== Serine hydroxymethyltransferase (glyA) in Zymomonas mobilis ==

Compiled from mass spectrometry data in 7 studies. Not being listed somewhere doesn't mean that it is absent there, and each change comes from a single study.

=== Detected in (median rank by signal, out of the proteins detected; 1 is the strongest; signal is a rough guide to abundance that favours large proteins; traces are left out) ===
  cultured cells  no. 58 of 1500 (7 studies, 39 to 88)

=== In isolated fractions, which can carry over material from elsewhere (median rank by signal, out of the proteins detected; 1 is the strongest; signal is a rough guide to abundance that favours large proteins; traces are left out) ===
  cultured cells, culture medium  no. 100 of 1200 (1 study)

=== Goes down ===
  cellobiose-adapted growth vs glucose growth [extracellular fraction (culture supernatant) of Zymomonas mobilis ZM4 expressing Caulobacter crescentus glycosyl hydrolase GH3]: 2.3x (n=3)